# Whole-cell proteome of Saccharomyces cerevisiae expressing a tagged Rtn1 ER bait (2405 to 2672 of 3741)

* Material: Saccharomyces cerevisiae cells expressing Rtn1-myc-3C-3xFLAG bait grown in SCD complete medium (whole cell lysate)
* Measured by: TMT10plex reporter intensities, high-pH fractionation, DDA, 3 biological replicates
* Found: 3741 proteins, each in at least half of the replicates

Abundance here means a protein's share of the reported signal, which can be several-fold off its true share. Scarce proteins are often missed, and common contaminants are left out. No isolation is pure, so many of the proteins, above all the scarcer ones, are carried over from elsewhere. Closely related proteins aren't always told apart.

* Vacuolar-sorting protein SNF7 (SNF7); 68 ppm, annotated in: cytoplasm and endosome membrane
* DNA repair protein RAD1 (RAD1); 68 ppm, annotated in: nucleus
* Target of rapamycin complex 2 subunit TSC11 (TSC11); 68 ppm, annotated in: cell membrane and vacuole
* DNA polymerase gamma (MIP1); 68 ppm, annotated in: mitochondrion
* Silencing boundary-establishment protein FUB1 (FUB1); 68 ppm
* Pre-mRNA-splicing factor 8 (PRP8); 68 ppm, annotated in: nucleus
* Low-affinity phosphate transporter PHO90 (PHO90); 68 ppm, annotated in: membrane
* Regulatory protein PHO2 (PHO2); 68 ppm, annotated in: nucleus
* ATP synthase subunit J, mitochondrial (ATP18); 68 ppm, annotated in: mitochondrion
* NAD-dependent histone deacetylase SIR2 (SIR2); 68 ppm, annotated in: nucleus and nucleolus
* KRR1 small subunit processome component (KRR1); 68 ppm, annotated in: nucleus and nucleolus
* Probable tubulin--tyrosine ligase PBY1 (PBY1); 68 ppm, annotated in: cytoplasm and p-body
* tRNA-splicing endonuclease subunit SEN54 (SEN54); 67 ppm, annotated in: nucleus and endomembrane system
* Mediator of replication checkpoint protein 1 (MRC1); 67 ppm, annotated in: nucleus
* Iron transport multicopper oxidase FET5 (FET5); 67 ppm, annotated in: cell membrane
* Assembly-complementing factor 4 (ACF4); 67 ppm
* Peflin (PEF1); 67 ppm, annotated in: cytoplasm and nucleus
* Osmosensing histidine protein kinase SLN1 (SLN1); 67 ppm, annotated in: cell membrane
* NADPH-dependent diflavin oxidoreductase 1 (TAH18); 67 ppm, annotated in: cytoplasm and mitochondrion
* Protein TMA23 (TMA23); 67 ppm, annotated in: nucleus and nucleolus
* Fatty acid elongase 3 (ELO3); 67 ppm, annotated in: endoplasmic reticulum
* Uncharacterized transcriptional regulatory protein YLR278C (YLR278C); 67 ppm, annotated in: nucleus
* Condensin complex subunit 3 (YCG1); 66 ppm, annotated in: nucleus and cytoplasm
* Homoserine O-acetyltransferase (MET2); 66 ppm, annotated in: cytoplasm
* Protein transport protein SEC22 (SEC22); 66 ppm, annotated in: membrane and endoplasmic reticulum
* Large ribosomal subunit protein P2A (RPP2A); 66 ppm, annotated in: cytoplasm
* Membrane-anchored lipid-binding protein LAM4 (LAM4); 66 ppm, annotated in: endoplasmic reticulum
* Negative growth regulatory protein NGR1 (NGR1); 66 ppm
* Coupling of ubiquitin conjugation to ER degradation protein 1 (CUE1); 66 ppm, annotated in: endoplasmic reticulum
* DNA repair and recombination protein RAD52 (RAD52); 66 ppm, annotated in: nucleus
* mRNA transport regulator MTR10 (MTR10); 66 ppm, annotated in: nucleus
* Mitochondrial intermediate peptidase (OCT1); 66 ppm, annotated in: mitochondrion
* Pre-mRNA-splicing factor SYF1 (SYF1); 66 ppm, annotated in: nucleus
* Tubulin-specific chaperone B (ALF1); 66 ppm, annotated in: cytoplasm and cytoskeleton
* Manganese transporter SMF1 (SMF1); 66 ppm, annotated in: cell membrane
* Protein IFH1 (IFH1); 66 ppm, annotated in: nucleus
* Nucleoporin NUP120 (NUP120); 66 ppm, annotated in: nucleus and nuclear pore complex
* Polyamine transporter 4 (TPO4); 66 ppm, annotated in: cell membrane
* Protein interacting with Hsp90 1 (PIH1); 66 ppm, annotated in: cytoplasm and nucleus
* Serine/threonine-protein kinase/endoribonuclease IRE1 (IRE1); 66 ppm, annotated in: endoplasmic reticulum
* DNA mismatch repair protein MSH1, mitochondrial (MSH1); 65 ppm, annotated in: mitochondrion
* Putative multicopper oxidase GMC1 (GMC1); 65 ppm
* Protein PUN1 (PUN1); 65 ppm, annotated in: cell membrane
* Sorting assembly machinery 50 kDa subunit (SAM50); 65 ppm, annotated in: mitochondrion
* Sporulation protein RMD8 (RMD8); 65 ppm, annotated in: membrane
* Chitin synthase 2 (CHS2); 65 ppm, annotated in: membrane
* Target of rapamycin complex 2 subunit AVO1 (AVO1); 65 ppm, annotated in: cell membrane and vacuole
* Uncharacterized protein YMR295C (YMR295C); 65 ppm
* Protein CAF40 (CAF40); 65 ppm, annotated in: cytoplasm and nucleus
* rRNA-processing protein EFG1 (EFG1); 65 ppm, annotated in: nucleus and nucleolus
* Ubiquitin ligase-binding protein BUL2 (BUL2); 65 ppm, annotated in: cytoplasm
* Mitochondrial import inner membrane translocase subunit TIM21 (TIM21); 65 ppm, annotated in: mitochondrion
* Protein MLF3 (MLF3); 65 ppm, annotated in: cytoplasm
* Large ribosomal subunit protein uL2m (RML2); 65 ppm, annotated in: mitochondrion
* Box C/D snoRNA protein 1 (BCD1); 64 ppm, annotated in: nucleus
* Bud site selection protein RAX1 (RAX1); 64 ppm, annotated in: cell membrane and bud neck
* Calcium-binding protein NCS-1 (FRQ1); 64 ppm, annotated in: bud membrane
* Histone acetyltransferase GCN5 (GCN5); 64 ppm, annotated in: nucleus and cytoplasm
* Protein OS-9 homolog (YOS9); 64 ppm, annotated in: endoplasmic reticulum
* Replication factor A protein 3 (RFA3); 64 ppm, annotated in: nucleus
* Factor arrest protein 11 (FAR11); 64 ppm
* Small nuclear ribonucleoprotein Sm D3 (SMD3); 64 ppm, annotated in: cytoplasm and cytosol
* Peroxisomal acyl-coenzyme A thioester hydrolase 1 (TES1); 64 ppm, annotated in: peroxisome
* Proteasome chaperone 3 (IRC25); 64 ppm
* ATP synthase subunit e, mitochondrial (TIM11); 64 ppm, annotated in: mitochondrion
* 60S ribosomal subunit assembly/export protein LOC1 (LOC1); 64 ppm, annotated in: nucleus and nucleolus
* Protein SAP1 (SAP1); 64 ppm
* Tubulin-specific chaperone C (CIN2); 64 ppm, annotated in: cytoplasm and cytoskeleton
* Regulatory protein SWI4 (SWI4); 63 ppm
* Alpha1-proteinase inhibitor-degradation deficient protein 37 (ADD37); 63 ppm, annotated in: cytoplasm
* Cytochrome c oxidase subunit 2 (COX2); 63 ppm, annotated in: mitochondrion
* Nitrogen permease regulator 3 (NPR3); 63 ppm, annotated in: vacuole
* U2 snRNP component HSH155 (HSH155); 63 ppm, annotated in: nucleus
* Origin recognition complex subunit 4 (ORC4); 63 ppm, annotated in: nucleus
* Protein FYV6 (FYV6); 63 ppm, annotated in: nucleus and chromosome
* Cytosolic Fe-S cluster assembly factor NBP35 (NBP35); 63 ppm, annotated in: cytoplasm and nucleus
* Alcohol O-acetyltransferase 1 (ATF1); 63 ppm, annotated in: lipid droplet and endoplasmic reticulum
* Protein BIM1 (BIM1); 63 ppm, annotated in: cytoplasm and cytoskeleton
* Putative redox protein FMP46, mitochondrial (FMP46); 63 ppm, annotated in: mitochondrion
* Mitochondrial intermembrane space cysteine motif-containing protein MIX23 (MIX23); 63 ppm, annotated in: mitochondrion
* Zinc-regulated transporter 3 (ZRT3); 63 ppm, annotated in: vacuole
* Dynein heavy chain, cytoplasmic (DYN1); 63 ppm, annotated in: cytoplasm and cytoskeleton
* Conserved oligomeric Golgi complex subunit 5 (COG5); 62 ppm, annotated in: Golgi
* RNA polymerase II subunit A C-terminal domain phosphatase (FCP1); 62 ppm, annotated in: nucleus
* Syntaxin UFE1 (UFE1); 62 ppm, annotated in: endoplasmic reticulum
* pH-response regulator protein palA/RIM20 (RIM20); 62 ppm, annotated in: cytoplasm and nucleus
* Protein AFG1 (AFG1); 62 ppm
* Large ribosomal subunit protein mL40 (MRPL28); 62 ppm, annotated in: mitochondrion
* Protein AF-9 homolog (YAF9); 62 ppm, annotated in: cytoplasm and nucleus
* 66 kDa U4/U6.U5 small nuclear ribonucleoprotein component (SNU66); 62 ppm, annotated in: nucleus
* Protein CAF130 (CAF130); 62 ppm, annotated in: cytoplasm and nucleus
* Geranylgeranyl transferase type-2 subunit alpha (BET4); 62 ppm
* ATP synthase subunit g, mitochondrial (ATP20); 62 ppm, annotated in: mitochondrion
* Anaphase-promoting complex subunit 1 (APC1); 61 ppm, annotated in: nucleus and cytoplasm
* Pre-mRNA-splicing factor CWC22 (CWC22); 61 ppm, annotated in: cytoplasm and nucleus
* Vacuolar protein sorting-associated protein 9 (VPS9); 61 ppm, annotated in: cytoplasm
* Kinetochore protein NUF2 (NUF2); 61 ppm, annotated in: nucleus and chromosome
* Origin recognition complex subunit 6 (ORC6); 61 ppm, annotated in: nucleus
* Regulator of V-ATPase in vacuolar membrane protein 2 (RAV2); 61 ppm, annotated in: cytoplasm and early endosome membrane
* Weak acid resistance protein 1 (WAR1); 61 ppm, annotated in: nucleus
* MIOREX complex component 12 (MRX12); 61 ppm, annotated in: mitochondrion
* 1,3-beta-glucan synthase component GSC2 (GSC2); 61 ppm, annotated in: membrane
* Uncharacterized membrane protein YNL320W (YNL320W); 61 ppm, annotated in: mitochondrion
* CCR4-NOT transcriptional complex subunit CAF120 (CAF120); 61 ppm, annotated in: cytoplasm and nucleus
* Cytochrome c oxidase subunit 9, mitochondrial (COX9); 61 ppm, annotated in: mitochondrion
* Regulatory protein MIG1 (MIG1); 61 ppm, annotated in: nucleus
* DNA replication fork-blocking protein FOB1 (FOB1); 61 ppm, annotated in: nucleus and nucleolus
* Probable intramembrane protease YKL100C (YKL100C); 61 ppm, annotated in: membrane and endoplasmic reticulum
* Protein MPE1 (MPE1); 61 ppm, annotated in: nucleus
* Pre-mRNA-splicing factor ATP-dependent RNA helicase PRP22 (PRP22); 61 ppm, annotated in: nucleus
* Transcriptional regulatory protein SDS3 (SDS3); 61 ppm, annotated in: nucleus
* GTP-binding protein RHO3 (RHO3); 61 ppm, annotated in: cell membrane
* Guanine nucleotide-binding protein subunit beta (STE4); 61 ppm
* Elongin-C (ELC1); 61 ppm, annotated in: cytoplasm and nucleus
* Small ribosomal subunit protein uS4B (RPS9B); 60 ppm, annotated in: cytoplasm and nucleus
* Large ribosomal subunit protein mL41 (MRPL27); 60 ppm, annotated in: mitochondrion
* Ubiquitin-ribosomal protein eL40A fusion protein (RPL40A); 60 ppm, annotated in: cytoplasm and nucleus
* General transcription and DNA repair factor IIH subunit TFB4 (TFB4); 60 ppm, annotated in: nucleus
* Tricarboxylate transport protein (CTP1); 60 ppm, annotated in: mitochondrion
* Uncharacterized protein YGL108C (YGL108C); 60 ppm, annotated in: cytoplasm and cytosol
* Nitrogen permease regulator 2 (NPR2); 60 ppm, annotated in: vacuole
* Serine/threonine-protein kinase KIN3 (KIN3); 60 ppm
* Mitochondrial fission 1 protein (FIS1); 60 ppm, annotated in: mitochondrion
* Large ribosomal subunit protein bL19m (IMG1); 60 ppm, annotated in: mitochondrion
* Cold tolerance protein 1 (CTO1); 60 ppm
* Factor arrest protein 3 (FAR3); 60 ppm, annotated in: endoplasmic reticulum
* Nucleolar complex protein 4 (NOC4); 60 ppm, annotated in: nucleus and nucleolus
* Protein MGA2 (MGA2); 60 ppm, annotated in: membrane
* Pre-mRNA-splicing factor SAD1 (SAD1); 60 ppm, annotated in: nucleus
* Uncharacterized protein YML020W (YML020W); 59 ppm
* Ribosome biogenesis protein 15 (NOP15); 59 ppm, annotated in: cytoplasm and nucleus
* Histone acetyltransferase type B subunit 2 (HAT2); 59 ppm, annotated in: cytoplasm and nucleus
* DNA-directed RNA polymerase III subunit RPC9 (RPC17); 59 ppm, annotated in: nucleus
* Autophagy-related protein 2 (ATG2); 59 ppm, annotated in: preautophagosomal structure membrane and endoplasmic reticulum
* SCF E3 ubiquitin ligase complex F-box protein GRR1 (GRR1); 59 ppm, annotated in: membrane
* Target of rapamycin complex 1 subunit KOG1 (KOG1); 59 ppm, annotated in: cell membrane and vacuole
* DNA-dependent ATPase MGS1 (MGS1); 59 ppm, annotated in: nucleus
* Diacylglycerol pyrophosphate phosphatase 1 (DPP1); 59 ppm, annotated in: vacuole
* DER1-like family member protein 1 (DFM1); 59 ppm, annotated in: endoplasmic reticulum
* Uncharacterized protein YKL018C-A (YKL018C-A); 59 ppm, annotated in: cytoplasm
* Uncharacterized protein YNL193W (YNL193W); 59 ppm
* ER membrane protein complex subunit 5 (EMC5); 59 ppm, annotated in: endoplasmic reticulum
* Sensitive to high expression protein 9, mitochondrial (SHE9); 59 ppm, annotated in: mitochondrion
* Importin subunit beta-5 (KAP114); 59 ppm, annotated in: cytoplasm and nucleus
* Phosphopantothenoylcysteine decarboxylase subunit VHS3 (VHS3); 59 ppm
* Probable proline--tRNA ligase, mitochondrial (AIM10); 58 ppm, annotated in: mitochondrion
* Protein DSF2 (DSF2); 58 ppm
* Phosphoglycerate mutase 2 (GPM2); 58 ppm, annotated in: cytoplasm
* Nonsense-mediated mRNA decay protein 5 (NMD5); 58 ppm, annotated in: nucleus and cytoplasm
* CDP-diacylglycerol--inositol 3-phosphatidyltransferase (PIS1); 58 ppm, annotated in: microsome membrane and endoplasmic reticulum
* Transcription factor MBP1 (MBP1); 58 ppm, annotated in: nucleus
* Transgelin (SCP1); 58 ppm, annotated in: cytoplasm and cytoskeleton
* Histone promoter control protein 2 (HPC2); 58 ppm, annotated in: nucleus and chromosome
* Small ribosomal subunit protein uS15m (MRPS28); 58 ppm, annotated in: mitochondrion
* Ribosome biogenesis protein SSF2 (SSF2); 58 ppm, annotated in: nucleus and nucleolus
* Uncharacterized protein JIP4 (JIP4); 58 ppm
* Sister chromatid cohesion protein 2 (SCC2); 58 ppm, annotated in: nucleus and chromosome
* Heme A synthase COX15 (COX15); 58 ppm, annotated in: mitochondrion
* GPI transamidase component GPI16 (GPI16); 58 ppm, annotated in: endoplasmic reticulum
* Inner nuclear membrane protein SRC1 (SRC1); 58 ppm, annotated in: nucleus
* Large ribosomal subunit protein mL49 (IMG2); 58 ppm, annotated in: mitochondrion
* Copper transport protein CTR1 (CTR1); 58 ppm, annotated in: cell membrane
* Probable NADPH:adrenodoxin oxidoreductase, mitochondrial (ARH1); 58 ppm, annotated in: mitochondrion
* Cytochrome c oxidase assembly protein COX20, mitochondrial (COX20); 58 ppm, annotated in: mitochondrion
* Small ribosomal subunit protein bS18m (RSM18); 58 ppm, annotated in: mitochondrion
* Mitochondrial 2-oxodicarboxylate carrier 1 (ODC1); 58 ppm, annotated in: mitochondrion
* Nicotinamide mononucleotide adenylyltransferase (POF1); 58 ppm, annotated in: cytoplasm and nucleus
* U1 small nuclear ribonucleoprotein C (YHC1); 58 ppm, annotated in: nucleus
* Prefoldin subunit 3 (PAC10); 57 ppm
* Protein TRI1 (TRI1); 57 ppm, annotated in: cytoplasm and nucleus
* Peroxisomal ATPase PEX1 (PEX1); 57 ppm, annotated in: cytoplasm and cytosol
* Peroxisomal membrane protein PMP27 (PEX11); 57 ppm, annotated in: peroxisome
* Maintenance of mitochondrial morphology protein 1 (MMM1); 57 ppm, annotated in: endoplasmic reticulum
* Protein YSC84 (YSC84); 57 ppm, annotated in: cytoplasm and cytoskeleton
* Mitochondrial distribution and morphology protein 35 (MDM35); 57 ppm, annotated in: cytoplasm and nucleus
* Nucleus-vacuole junction protein 1 (NVJ1); 57 ppm, annotated in: nucleus
* TEL2-interacting protein 1 (TTI1); 57 ppm, annotated in: cytoplasm and nucleus
* Uridine nucleosidase (URH1); 57 ppm, annotated in: cytoplasm and nucleus
* Pre-rRNA-processing protein FHL1 (FHL1); 57 ppm, annotated in: nucleus
* Inner membrane assembly complex subunit 22 (INA22); 57 ppm, annotated in: mitochondrion
* Sphingoid long chain base kinase 5 (LCB5); 57 ppm, annotated in: Golgi
* Glycogen [starch] synthase isoform 1 (GSY1); 57 ppm
* Very long-chain fatty acid transport protein (FAT1); 56 ppm, annotated in: lipid droplet and cell membrane
* Transcription factor IIIB 70 kDa subunit (BRF1); 56 ppm, annotated in: nucleus
* Tubulin gamma chain (TUB4); 56 ppm, annotated in: cytoplasm and cytoskeleton
* Zinc-regulated transporter 2 (ZRT2); 56 ppm, annotated in: membrane
* Vitamin B6 transporter TPN1 (TPN1); 56 ppm, annotated in: membrane
* ATP-dependent DNA helicase SRS2 (SRS2); 56 ppm, annotated in: nucleus
* GTPase-activating protein GYP1 (GYP1); 56 ppm, annotated in: Golgi
* Suppressor of lethality of KEX2 GAS1 double null mutant protein 1 (SKG1); 56 ppm, annotated in: cell membrane and bud membrane
* Mediator of RNA polymerase II transcription subunit 4 (MED4); 56 ppm, annotated in: nucleus
* Large ribosomal subunit protein bL31m (MRPL36); 56 ppm, annotated in: mitochondrion
* ATP-dependent RNA helicase DBP8 (DBP8); 56 ppm, annotated in: nucleus and nucleolus
* Negative cofactor 2 complex subunit alpha (BUR6); 56 ppm, annotated in: nucleus
* Vacuolar cation-chloride cotransporter 1 (VHC1); 56 ppm, annotated in: vacuole
* Mitochondrial Rho GTPase 1 (GEM1); 56 ppm, annotated in: mitochondrion
* Pre-mRNA-processing factor 39 (PRP39); 56 ppm, annotated in: nucleus
* Large ribosomal subunit protein bL28m (MRPL24); 56 ppm, annotated in: mitochondrion
* Protein SUR7 (SUR7); 56 ppm, annotated in: cell membrane
* Putative protease AXL1 (AXL1); 56 ppm, annotated in: bud neck
* Putative transcription factor SEF1 (SEF1); 56 ppm, annotated in: nucleus
* Protein transport protein USE1 (USE1); 56 ppm, annotated in: endoplasmic reticulum
* Sporulation-specific protein SPO7 (SPO7); 56 ppm, annotated in: endoplasmic reticulum and nucleus
* Dilute domain-containing protein YPR089W (YPR089W); 55 ppm, annotated in: Golgi
* Chromatin modification-related protein EAF3 (EAF3); 55 ppm, annotated in: nucleus
* Choline/ethanolaminephosphotransferase 1 (EPT1); 55 ppm, annotated in: Golgi
* Calcium-channel protein CCH1 (CCH1); 55 ppm, annotated in: cell membrane
* Kinesin-like protein KIP3 (KIP3); 55 ppm, annotated in: cytoplasm and cytoskeleton
* Inositol diphosphatase SIW14 (SIW14); 55 ppm, annotated in: cytoplasm
* Dephospho-CoA kinase CAB5 (CAB5); 55 ppm, annotated in: endoplasmic reticulum and mitochondrion
* Pre-mRNA-splicing factor SLT11 (ECM2); 55 ppm, annotated in: nucleus
* Very-long-chain enoyl-CoA reductase (TSC13); 55 ppm, annotated in: endoplasmic reticulum
* Ubiquitin-conjugating enzyme E2 13 (UBC13); 55 ppm
* SWI/SNF chromatin-remodeling complex subunit SWI1 (SWI1); 55 ppm, annotated in: nucleus
* Mannan endo-1,6-alpha-mannosidase DFG5 (DFG5); 55 ppm, annotated in: cell membrane
* Triacylglycerol lipase 3 (TGL3); 55 ppm, annotated in: lipid droplet
* Kexin (KEX2); 54 ppm, annotated in: Golgi
* General transcription and DNA repair factor IIH subunit SSL1 (SSL1); 54 ppm, annotated in: nucleus
* Uncharacterized protein YER079W (YER079W); 54 ppm
* 3',5'-cyclic-nucleotide phosphodiesterase 2 (PDE2); 54 ppm
* CTD kinase subunit beta (CTK2); 54 ppm, annotated in: nucleus and nucleolus
* Mitochondrial division protein 1 (MDV1); 54 ppm, annotated in: mitochondrion
* Large ribosomal subunit protein mL57 (MRPL15); 54 ppm, annotated in: mitochondrion
* Ribosome biogenesis protein RPF2 (RPF2); 54 ppm, annotated in: nucleus and nucleolus
* Cell cycle protein kinase DBF2 (DBF2); 54 ppm, annotated in: cytoplasm and cytoskeleton
* Transcriptional regulatory protein RXT3 (RXT3); 54 ppm, annotated in: nucleus
* High-affinity nicotinic acid transporter (TNA1); 54 ppm, annotated in: membrane
* Origin recognition complex subunit 3 (ORC3); 54 ppm, annotated in: nucleus
* Histone deacetylase complex subunit CTI6 (CTI6); 54 ppm, annotated in: nucleus
* BTB/POZ domain-containing protein YLR108C (YLR108C); 54 ppm, annotated in: nucleus
* Vacuolar amino acid transporter 6 (AVT6); 54 ppm, annotated in: vacuole
* ER-localized J domain-containing protein 5 (ERJ5); 54 ppm, annotated in: endoplasmic reticulum
* Fork head protein homolog 2 (FKH2); 54 ppm, annotated in: nucleus and cytoplasm
* Inositol phosphosphingolipids phospholipase C (ISC1); 54 ppm, annotated in: endoplasmic reticulum and mitochondrion
* Cell division control protein 31 (CDC31); 54 ppm, annotated in: nucleus and cytoplasm
* Uncharacterized protein YOR385W (YOR385W); 54 ppm, annotated in: cytoplasm
* Serine/threonine-protein phosphatase 4 catalytic subunit (PPH3); 54 ppm, annotated in: cytoplasm and nucleus
* Clathrin coat assembly protein AP180A (YAP1801); 53 ppm, annotated in: bud and bud neck
* Chromosomal passenger complex protein BIR1 (BIR1); 53 ppm
* Uncharacterized protein YML119W (YML119W); 53 ppm
* Lanosterol synthase ERG7 (ERG7); 53 ppm, annotated in: lipid droplet and endoplasmic reticulum
* Ribonuclease H2 subunit B (RNH202); 53 ppm, annotated in: nucleus
* Pre-mRNA-splicing factor CWC21 (CWC21); 53 ppm, annotated in: cytoplasm and nucleus
* UBA domain-containing protein RUP1 (RUP1); 53 ppm, annotated in: cytoplasm and nucleus
* Calcium permeable stress-gated cation channel 1 (CSC1); 53 ppm, annotated in: membrane
* DNA damage-responsive transcriptional repressor RPH1 (RPH1); 53 ppm, annotated in: nucleus
* Protein GDS1 (GDS1); 53 ppm
* Small nuclear ribonucleoprotein F (SMX3); 53 ppm, annotated in: nucleus and cytoplasm
* Pleckstrin homology domain protein OPY1 (OPY1); 53 ppm, annotated in: cell membrane and cytoplasm
* Sporulation protein RMD1 (RMD1); 53 ppm, annotated in: cytoplasm
* Mediator of RNA polymerase II transcription subunit 20 (SRB2); 53 ppm, annotated in: nucleus
* Serine/threonine-protein kinase STE7 (STE7); 53 ppm
* Thiamine pyrophosphokinase (THI80); 53 ppm
* Osmolarity two-component system protein SSK1 (SSK1); 53 ppm, annotated in: cytoplasm
* Spindle pole body assembly component MPS3 (MPS3); 52 ppm, annotated in: nucleus and cytoplasm
* Succinate dehydrogenase assembly factor 3, mitochondrial (SDH7); 52 ppm, annotated in: mitochondrion
* rRNA-processing protein CGR1 (CGR1); 52 ppm, annotated in: nucleus and nucleolus
* EKC/KEOPS complex subunit GON7 (GON7); 52 ppm, annotated in: nucleus and chromosome
* C-8 sterol isomerase ERG2 (ERG2); 52 ppm, annotated in: endoplasmic reticulum
* Guanine nucleotide-binding protein subunit gamma (STE18); 52 ppm, annotated in: membrane
* Uncharacterized ATP-dependent helicase IRC20 (IRC20); 52 ppm, annotated in: nucleus
* tRNA-splicing endonuclease subunit SEN34 (SEN34); 52 ppm, annotated in: nucleus and endomembrane system
* Putative flavin carrier protein 3 (FLC3); 52 ppm, annotated in: endoplasmic reticulum
* Poly(A) RNA polymerase protein 1 (TRF5); 52 ppm, annotated in: nucleus and nucleolus
* NPC intracellular sterol transporter 1-related protein 1 (NCR1); 52 ppm, annotated in: vacuole
* Protein FMP32, mitochondrial (FMP32); 52 ppm, annotated in: mitochondrion and membrane
* Ceramide synthase LAC1 (LAC1); 52 ppm, annotated in: endoplasmic reticulum
* Diacylglycerol O-acyltransferase 1 (DGA1); 52 ppm, annotated in: lipid droplet and endoplasmic reticulum